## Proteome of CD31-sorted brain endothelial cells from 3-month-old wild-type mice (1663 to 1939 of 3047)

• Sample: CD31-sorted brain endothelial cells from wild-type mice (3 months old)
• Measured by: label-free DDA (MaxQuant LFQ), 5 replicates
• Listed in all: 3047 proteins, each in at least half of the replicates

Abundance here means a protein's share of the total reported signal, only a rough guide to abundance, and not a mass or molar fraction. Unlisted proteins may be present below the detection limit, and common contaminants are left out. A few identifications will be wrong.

rank	gene	name	share (ppm)	seen_in
1663	Gstt1	Glutathione S-transferase theta-1	62	5/5
1664	Cilk1	Serine/threonine-protein kinase ICK	62	3/5
1665	Tollip	Toll-interacting protein	62	5/5
1666	Cops3	COP9 signalosome complex subunit 3	62	5/5
1667	Cbx1	Chromobox protein homolog 1	62	5/5
1668	Isoc1	Isochorismatase domain-containing protein 1	62	5/5
1669	Aak1	AP2-associated protein kinase 1	62	5/5
1670	Mat2b	Methionine adenosyltransferase 2 subunit beta	62	5/5
1671	Ubqln1	Ubiquilin-1	61	5/5
1672	Bckdhb	2-oxoisovalerate dehydrogenase subunit beta, mitochondrial	61	5/5
1673	Ranbp3	Ran-binding protein 3	61	5/5
1674	Ndufab1	Acyl carrier protein, mitochondrial	61	5/5
1675	Hook3	Protein Hook homolog 3	61	5/5
1676	Fabp5	Fatty acid-binding protein 5	61	5/5
1677	Abhd11	sn-1-specific diacylglycerol lipase ABHD11	61	5/5
1678	Psmb8	Proteasome subunit beta type-8	61	5/5
1679	Pdap1	28 kDa heat- and acid-stable phosphoprotein	60	5/5
1680	Etf1	Eukaryotic peptide chain release factor subunit 1	60	5/5
1681	Top2b	DNA topoisomerase 2-beta	60	5/5
1682	Map7d1	MAP7 domain-containing protein 1	60	5/5
1683	Armc10	Armadillo repeat-containing protein 10	60	5/5
1684	Aimp1	Aminoacyl tRNA synthase complex-interacting multifunctional protein 1	60	5/5
1685	Stx3	Syntaxin-3	60	5/5
1686	Adgrf5	Adhesion G protein-coupled receptor F5	60	5/5
1687	Cops7a	COP9 signalosome complex subunit 7a	59	5/5
1688	Vps26a	Vacuolar protein sorting-associated protein 26A	59	5/5
1689	P4ha1	Prolyl 4-hydroxylase subunit alpha-1	59	5/5
1690	Serpinb6b	NK13	59	5/5
1691	Alpl	Alkaline phosphatase, tissue-nonspecific isozyme	59	5/5
1692	Impdh2	Inosine-5'-monophosphate dehydrogenase 2	59	5/5
1693	Nans	N-acetylneuraminate-9-phosphate synthase	59	5/5
1694	Slc4a7	Sodium bicarbonate cotransporter 3	59	5/5
1695	Myo1b	Unconventional myosin-Ib	59	5/5
1696	Pals1	Protein PALS1	59	5/5
1697	Dguok	Deoxyguanosine kinase, mitochondrial	58	5/5
1698	Kpna4	Importin subunit alpha-3	58	5/5
1699	Pcyox1l	Prenylcysteine oxidase 1-like	58	5/5
1700	Akr1b10	aldose reductase	58	5/5
1701	Map2k1	Dual specificity mitogen-activated protein kinase kinase 1	58	5/5
1702	Ctnna2	Catenin alpha-2	58	5/5
1703	Snu13	NHP2-like protein 1	58	5/5
1704	Bag3	BAG family molecular chaperone regulator 3	58	5/5
1705	Ptgr2	Prostaglandin reductase 2	58	5/5
1706	Ptrh2	Peptidyl-tRNA hydrolase 2, mitochondrial	58	5/5
1707	Dap	Death-associated protein 1	58	5/5
1708	H1f10	H1 histone family, member X	58	5/5
1709	Lama5	Laminin subunit alpha-5	58	5/5
1710	Fah	Fumarylacetoacetase	58	5/5
1711	Fahd1	Oxaloacetate tautomerase FAHD1, mitochondrial	58	5/5
1712	Lztfl1	Leucine zipper transcription factor-like protein 1	58	5/5
1713	Plbd2	Putative phospholipase B-like 2	57	5/5
1714	Gorasp2	Golgi reassembly-stacking protein 2	57	5/5
1715	Hdgfl2	Hepatoma-derived growth factor-related protein 2	57	5/5
1716	Ppm1g	Protein phosphatase 1G	57	5/5
1717	Sec63	Translocation protein SEC63 homolog	57	5/5
1718	Comtd1	Catechol O-methyltransferase domain-containing protein 1	57	5/5
1719	Hdhd3	Haloacid dehalogenase-like hydrolase domain-containing protein 3	57	5/5
1720	Scarf1	Scavenger receptor class F member 1	57	5/5
1721	Yap1	Transcriptional coactivator YAP1	57	5/5
1722	Bin1	Myc box-dependent-interacting protein 1	57	5/5
1723	Srsf4	Serine/arginine-rich splicing factor 4	57	5/5
1724	Lrrc47	Leucine-rich repeat-containing protein 47	57	5/5
1725	Oplah	5-oxoprolinase	57	5/5
1726	Kbtbd11	Kelch repeat and BTB domain-containing protein 11	57	5/5
1727	Sbds	Ribosome maturation protein SBDS	57	5/5
1728	Agpat4	1-acyl-sn-glycerol-3-phosphate acyltransferase delta	57	5/5
1729	Arl1	ADP-ribosylation factor-like protein 1	57	5/5
1730	Ank1	Ankyrin-1	57	4/5
1731	Ppp1r12c	Protein phosphatase 1 regulatory subunit 12C	56	5/5
1732	Fubp3	Far upstream element (FUSE) binding protein 3	56	5/5
1733	Ppox	Protoporphyrinogen oxidase	56	5/5
1734	Cox17	Cytochrome c oxidase copper chaperone	56	5/5
1735	Fam98b	Protein FAM98B	56	5/5
1736	Bola1	BolA-like protein 1	56	5/5
1737	Ubtf	Nucleolar transcription factor 1	56	5/5
1738	Snx27	Sorting nexin-27	56	5/5
1739	Ipo7	Importin-7	55	5/5
1740	Pcmt1	Protein-L-isoaspartate(D-aspartate) O-methyltransferase	55	5/5
1741	Stk24	Serine/threonine-protein kinase 24	55	5/5
1742	Rras2	Ras-related protein R-Ras2	55	5/5
1743	Tmod3	Tropomodulin-3	55	5/5
1744	Nop56	Nucleolar protein 56	55	5/5
1745	Uba3	NEDD8-activating enzyme E1 catalytic subunit	55	5/5
1746	Mpp2	MAGUK p55 subfamily member 2	55	5/5
1747	Enpp4	Bis(5'-adenosyl)-triphosphatase enpp4	55	5/5
1748	Gnai3	Guanine nucleotide-binding protein G(i) subunit alpha-3	55	5/5
1749	Csde1	Cold shock domain-containing protein E1	55	5/5
1750	Hsdl1	Inactive hydroxysteroid dehydrogenase-like protein 1	55	5/5
1751	Snx9	Sorting nexin-9	55	5/5
1752	Chd4	Chromodomain-helicase-DNA-binding protein 4	55	5/5
1753	Gart	Trifunctional purine biosynthetic protein adenosine-3	54	5/5
1754	Actl6a	Actin-like protein 6A	54	5/5
1755	Tomm34	Mitochondrial import receptor subunit TOM34	54	5/5
1756	Hspa12a	Heat shock 70 kDa protein 12A	54	5/5
1757	Nup133	Nuclear pore complex protein Nup133	54	5/5
1758	Tars1	Threonine--tRNA ligase 1, cytoplasmic	54	5/5
1759	Epn2	Epsin-2	54	5/5
1760	Impdh1	Inosine-5'-monophosphate dehydrogenase 1	54	5/5
1761	Hepacam	Hepatic and glial cell adhesion molecule	53	5/5
1762	Sec13	Protein SEC13 homolog	53	5/5
1763	Bub3	Mitotic checkpoint protein BUB3	53	5/5
1764	Map1a	Microtubule-associated protein 1A	53	5/5
1765	Ufm1	Ubiquitin-fold modifier 1	53	5/5
1766	Snap23	Synaptosomal-associated protein 23	53	5/5
1767	Pigs	GPI-anchor transamidase component PIGS	53	5/5
1768	Nup210	Nuclear pore membrane glycoprotein 210	53	5/5
1769	Tcerg1	Transcription elongation regulator 1	53	5/5
1770	Iscu	Iron-sulfur cluster assembly enzyme ISCU	53	5/5
1771	Scamp3	Secretory carrier-associated membrane protein 3	53	5/5
1772	Hgs	Hepatocyte growth factor-regulated tyrosine kinase substrate	53	5/5
1773	Fkbp9	Peptidyl-prolyl cis-trans isomerase FKBP9	53	5/5
1774	Lsr	Lipolysis-stimulated lipoprotein receptor	53	5/5
1775	Cbr3	Carbonyl reductase [NADPH] 3	53	5/5
1776	Ufc1	Ubiquitin-fold modifier-conjugating enzyme 1	53	5/5
1777	Lxn	Latexin	52	5/5
1778	Usp14	Ubiquitin carboxyl-terminal hydrolase 14	52	5/5
1779	Metap2	Methionine aminopeptidase 2	52	5/5
1780	Cox4i2	Cytochrome c oxidase subunit 4 isoform 2, mitochondrial	52	5/5
1781	Acat2	Acetyl-CoA acetyltransferase, cytosolic	52	5/5
1782	Ctbp2	C-terminal-binding protein 2	52	5/5
1783	Brk1	Protein BRICK1	52	5/5
1784	Magoh/Magohb	Protein mago nashi homolog	52	5/5
1785	Rnaset2b/Rnaset2a	Ribonuclease T2-B	52	5/5
1786	Tbc1d4	TBC1 domain family member 4	52	5/5
1787	Cpox	Oxygen-dependent coproporphyrinogen-III oxidase, mitochondrial	52	5/5
1788	Pdxdc1	Pyridoxal-dependent decarboxylase domain-containing protein 1	52	5/5
1789	Cops5	COP9 signalosome complex subunit 5	52	5/5
1790	Coro2b	Coronin-2B	52	5/5
1791	Ppp1ca	Serine/threonine-protein phosphatase PP1-alpha catalytic subunit	52	5/5
1792	Fdxr	NADPH:adrenodoxin oxidoreductase, mitochondrial	52	5/5
1793	Tax1bp3	Tax1-binding protein 3	51	4/5
1794	Niban1	Protein Niban 1	51	5/5
1795	Dnajc11	DnaJ homolog subfamily C member 11	51	5/5
1796	Sort1	Sortilin	51	5/5
1797	Lpcat2	Lysophosphatidylcholine acyltransferase 2	50	5/5
1798	H2-L	H-2 class I histocompatibility antigen, L-D alpha chain	50	5/5
1799	Osbp	Oxysterol-binding protein 1	50	5/5
1800	Golim4	Golgi integral membrane protein 4	50	5/5
1801	Exoc1	Exocyst complex component 1	50	5/5
1802	Cst3	Cystatin-C	50	5/5
1803	Sf3a2	Splicing factor 3A subunit 2	49	5/5
1804	Ppme1	Protein phosphatase methylesterase 1	49	5/5
1805	Stx1b	Syntaxin-1B	49	5/5
1806	Map1s	Microtubule-associated protein 1S	49	5/5
1807	Fbl	rRNA 2'-O-methyltransferase fibrillarin	49	5/5
1808	Gmppb	Mannose-1-phosphate guanylyltransferase catalytic subunit beta	49	5/5
1809	Ykt6	Synaptobrevin homolog YKT6	49	5/5
1810	Isg15	Ubiquitin-like protein ISG15	49	5/5
1811	St3gal6	Type 2 lactosamine alpha-2,3-sialyltransferase	49	5/5
1812	Snrpd3	Small nuclear ribonucleoprotein Sm D3	49	4/5
1813	Klc4	Kinesin light chain 4	49	4/5
1814	Gfm1	Elongation factor G, mitochondrial	48	5/5
1815	Emc10	ER membrane protein complex subunit 10	48	5/5
1816	Srp54	Signal recognition particle subunit SRP54	48	5/5
1817	Rcsd1	CapZ-interacting protein	48	5/5
1818	Tcof1	Treacle protein	48	5/5
1819	Atp11a	Phospholipid-transporting ATPase IH	48	5/5
1820	Slc44a2	Choline transporter-like protein 2	48	5/5
1821	Tnpo1	Transportin-1	48	5/5
1822	Bri3bp	BRI3-binding protein	48	4/5
1823	Cul3	Cullin-3	48	5/5
1824	Mbnl1	Muscleblind-like protein 1	48	5/5
1825	Tspan31	Tetraspanin-31	48	4/5
1826	Prpsap2	Phosphoribosyl pyrophosphate synthase-associated protein 2	48	5/5
1827	Fmo5	Flavin-containing monooxygenase 5	48	5/5
1828	Pnn	Pinin	48	5/5
1829	Stat3	Signal transducer and activator of transcription 3	48	5/5
1830	Mlycd	Malonyl-CoA decarboxylase, mitochondrial	47	5/5
1831	Psmd14	26S proteasome non-ATPase regulatory subunit 14	47	5/5
1832	Nsdhl	Sterol-4-alpha-carboxylate 3-dehydrogenase, decarboxylating	47	5/5
1833	Stt3b	Dolichyl-diphosphooligosaccharide--protein glycosyltransferase subunit STT3B	47	5/5
1834	Atp2c1	Calcium-transporting ATPase type 2C member 1	47	5/5
1835	Hacl1	2-hydroxyacyl-CoA lyase 1	47	5/5
1836	Mgll	Monoglyceride lipase	47	5/5
1837	Cul5	Cullin-5	47	5/5
1838	Fnbp1l	Formin-binding protein 1-like	47	5/5
1839	Tmed5	Transmembrane emp24 domain-containing protein 5	47	5/5
1840	S100a10	Protein S100-A10	47	5/5
1841	Irgm1	Immunity-related GTPase family M protein 1	47	5/5
1842	Myo1d	Unconventional myosin-Id	47	5/5
1843	Sgta	Small glutamine-rich tetratricopeptide repeat-containing protein alpha	47	5/5
1844	Eif4g2	Eukaryotic translation initiation factor 4 gamma 2	47	5/5
1845	Ppp5c	Serine/threonine-protein phosphatase 5	47	5/5
1846	Vps45	Vacuolar protein sorting-associated protein 45	47	5/5
1847	Srpra	Signal recognition particle receptor subunit alpha	46	5/5
1848	Dpp4	Dipeptidyl peptidase 4	46	5/5
1849	Rheb	GTP-binding protein Rheb	46	5/5
1850	Agpat5	1-acyl-sn-glycerol-3-phosphate acyltransferase epsilon	46	5/5
1851	Pacsin3	Protein kinase C and casein kinase II substrate protein 3	46	5/5
1852	Tubb3	Tubulin beta-3 chain	46	5/5
1853	Sdhc	Succinate dehydrogenase cytochrome b560 subunit, mitochondrial	46	5/5
1854	Gfer	FAD-linked sulfhydryl oxidase ALR	46	5/5
1855	Txnrd2	Thioredoxin reductase 2, mitochondrial	46	5/5
1856	Fhl3	Four and a half LIM domains protein 3	46	5/5
1857	Mpdu1	Mannose-P-dolichol utilization defect 1 protein	46	5/5
1858	Exoc7	Exocyst complex component 7	46	5/5
1859	Atl2	Atlastin-2	46	5/5
1860	Yes1	Tyrosine-protein kinase Yes	46	5/5
1861	Rad21	Double-strand-break repair protein rad21 homolog	46	5/5
1862	Smpd2	Sphingomyelin phosphodiesterase 2	46	5/5
1863	Tgoln1/Tgoln2	Trans-Golgi network integral membrane protein 1	46	5/5
1864	Slc22a8	Organic anion transporter 3	46	5/5
1865	Nit1	Deaminated glutathione amidase	45	5/5
1866	Napg	Gamma-soluble NSF attachment protein	45	5/5
1867	Dpm3	Dolichol-phosphate mannosyltransferase subunit 3	45	4/5
1868	Camk2d	Calcium/calmodulin-dependent protein kinase type II subunit delta	45	5/5
1869	Gns	N-acetylglucosamine-6-sulfatase	45	5/5
1870	Pfdn2	Prefoldin subunit 2	45	5/5
1871	Stx4	Syntaxin-4	45	5/5
1872	Abhd3	Phospholipase ABHD3	45	5/5
1873	Arl8a	ADP-ribosylation factor-like protein 8A	45	5/5
1874	Rangap1	Ran GTPase-activating protein 1	45	5/5
1875	Diaph1	Protein diaphanous homolog 1	45	3/5
1876	Ddx46	Probable ATP-dependent RNA helicase DDX46	45	5/5
1877	Sil1	Nucleotide exchange factor SIL1	45	5/5
1878	Cdc42ep4	Cdc42 effector protein 4	45	5/5
1879	Trpv4	Transient receptor potential cation channel subfamily V member 4	45	5/5
1880	Snrpb2	U2 small nuclear ribonucleoprotein B''	45	5/5
1881	Creld1	Protein disulfide isomerase Creld1	45	5/5
1882	Pip4k2c	Phosphatidylinositol 5-phosphate 4-kinase type-2 gamma	45	5/5
1883	Gcn1	Stalled ribosome sensor GCN1	45	5/5
1884	Ppbp	Chemokine subfamily B Cys-X-Cys	45	5/5
1885	Tmem72	Transmembrane protein 72	45	5/5
1886	Rhob	Rho-related GTP-binding protein RhoB	45	5/5
1887	S100b	Protein S100-B	45	5/5
1888	Pdlim3	PDZ and LIM domain protein 3	45	5/5
1889	Zfpl1	Zinc finger protein-like 1	45	5/5
1890	Nit2	Omega-amidase NIT2	45	5/5
1891	Abi1	Abl interactor 1	45	5/5
1892	Map2k2	Dual specificity mitogen-activated protein kinase kinase 2	44	5/5
1893	Hip1r	Huntingtin-interacting protein 1-related protein	44	5/5
1894	Dnaja3	DnaJ homolog subfamily A member 3, mitochondrial	44	5/5
1895	Acot7	Cytosolic acyl coenzyme A thioester hydrolase	44	5/5
1896	Gps1	COP9 signalosome complex subunit 1	44	5/5
1897	Cgnl1	Cingulin-like protein 1	44	5/5
1898	Ppfibp1	Liprin-beta-1	44	5/5
1899	Pnpt1	Polyribonucleotide nucleotidyltransferase 1, mitochondrial	44	5/5
1900	Psmd9	26S proteasome non-ATPase regulatory subunit 9	44	5/5
1901	Pdcd10	Programmed cell death protein 10	44	5/5
1902	Cpd	Carboxypeptidase D	44	5/5
1903	Mog	Myelin-oligodendrocyte glycoprotein	44	5/5
1904	Tppp	Tubulin polymerization-promoting protein	44	5/5
1905	Agl	Glycogen debranching enzyme	44	5/5
1906	Triap1	TP53-regulated inhibitor of apoptosis 1	44	4/5
1907	Plpp3	Phospholipid phosphatase 3	43	5/5
1908	Ubxn4	UBX domain-containing protein 4	43	5/5
1909	Inf2	Inverted formin-2	43	5/5
1910	Fdx1	Adrenodoxin, mitochondrial	43	5/5
1911	Ptbp3	Polypyrimidine tract-binding protein 3	43	5/5
1912	Acbd3	Golgi resident protein GCP60	43	5/5
1913	Coasy	Bifunctional coenzyme A synthase	43	5/5
1914	Ddx19a	ATP-dependent RNA helicase DDX19A	43	5/5
1915	Mtrex	Exosome RNA helicase MTR4	43	5/5
1916	Nrdc	Nardilysin	43	5/5
1917	Ankfy1	Rabankyrin-5	43	5/5
1918	Slc5a3	Sodium/myo-inositol cotransporter	43	4/5
1919	RO60	RNA-binding protein Ro60	43	5/5
1920	Arpc1a	Actin-related protein 2/3 complex subunit 1A	43	5/5
1921	Prmt1	Protein arginine N-methyltransferase 1	43	5/5
1922	Ubxn1	UBX domain-containing protein 1	43	5/5
1923	Gdpd1	Lysophospholipase D GDPD1	43	5/5
1924	Sart3	Spliceosome associated factor 3, U4/U6 recycling protein	42	5/5
1925	Fcho2	F-BAR domain only protein 2	42	5/5
1926	Trir	Telomerase RNA component interacting RNase	42	5/5
1927	Sumo1	Small ubiquitin-related modifier 1	42	5/5
1928	Rmdn1	Regulator of microtubule dynamics protein 1	42	5/5
1929	Mapre3	Microtubule-associated protein RP/EB family member 3	42	5/5
1930	Nedd4	E3 ubiquitin-protein ligase NEDD4	42	5/5
1931	Arhgef2	Rho guanine nucleotide exchange factor 2	42	5/5
1932	Fut8	Alpha-(1,6)-fucosyltransferase	42	5/5
1933	Mmgt1	ER membrane protein complex subunit 5	42	4/5
1934	Luc7l2	Putative RNA-binding protein Luc7-like 2	42	5/5
1935	Golph3	Golgi phosphoprotein 3	42	5/5
1936	Tmem201	Transmembrane protein 201	42	5/5
1937	Ifitm3	Interferon-induced transmembrane protein 3	42	5/5
1938	Smarca5	SWI/SNF-related matrix-associated actin-dependent regulator of chromatin subfamily A member 5	42	5/5
1939	Igf1r	Insulin-like growth factor 1 receptor	42	5/5